exbD Biopolymer transport protein ExbD in Helicobacter pylori

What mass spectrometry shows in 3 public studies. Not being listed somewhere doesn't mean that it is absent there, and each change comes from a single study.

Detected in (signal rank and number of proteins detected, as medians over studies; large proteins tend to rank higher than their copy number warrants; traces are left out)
- cultured cells | #680 of 1100 (3 studies, 600 to 730)

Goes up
- trypsin shaving vs no trypsin, 10 min, unfixed cells — shaving supernatant of live Helicobacter pylori strain J99 cells — 120x (n=4)
- trypsin shaving vs no trypsin, 20 min, unfixed cells — shaving supernatant of live Helicobacter pylori strain J99 cells — 100x (n=4)
- trypsin shaving vs no trypsin, 30 min, unfixed cells — shaving supernatant of live Helicobacter pylori strain J99 cells — 120x (n=4)
- trypsin shaving vs no trypsin, 10 min, PFA-fixed cells — shaving supernatant of live Helicobacter pylori strain J99 cells — 170x (n=4)